# PF3D7_1130800 – Armadillo repeat protein PF16, putative in Plasmodium falciparum

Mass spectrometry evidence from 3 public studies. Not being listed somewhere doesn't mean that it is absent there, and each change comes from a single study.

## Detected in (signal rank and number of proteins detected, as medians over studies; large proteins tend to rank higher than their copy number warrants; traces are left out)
stage V gametocytes  rank 340 of 2300 (1 study)
cultured cells  rank 2300 of 4100 (1 study)

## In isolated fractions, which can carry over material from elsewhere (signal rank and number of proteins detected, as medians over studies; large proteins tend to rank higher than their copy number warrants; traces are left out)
gametocytes, 25-35% sucrose fraction  rank 290 of 1600 (1 study)

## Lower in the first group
GID1 knockout vs wild type — Plasmodium falciparum parasites in cultured human red blood cells, whole cell lysate — 2.3x (n=5)
GID2 knockout vs wild type — Plasmodium falciparum parasites in cultured human red blood cells, whole cell lysate — 3x (n=5)
DPL deletion vs wild type, day 6 — Plasmodium falciparum IGP2 gametocytes in cultured human red blood cells — 4.3x (n=4)
DPL deletion vs wild type, day 9 — Plasmodium falciparum IGP2 gametocytes in cultured human red blood cells — 4.2x (n=4)
DPL deletion vs wild type, day 12 — Plasmodium falciparum IGP2 gametocytes in cultured human red blood cells — 6.7x (n=4)